Cullin associated and neddylation dissociated 1 (CAND1) in Chlorocebus sabaeus [A0A0D9QWF7]

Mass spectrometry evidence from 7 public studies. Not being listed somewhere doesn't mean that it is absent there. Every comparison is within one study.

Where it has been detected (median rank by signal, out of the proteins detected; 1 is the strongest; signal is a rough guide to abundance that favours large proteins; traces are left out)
- COS-7 cells	no. 340 of 7900 (1 study)
- Vero E6 cells (Chlorocebus sabaeus with Severe acute respiratory syndrome coronavirus 2)	no. 240 of 2900 (6 studies, 150 to 1200)
- Vero E6 cells	no. 1100 of 5100 (2 studies, 240 to 2000)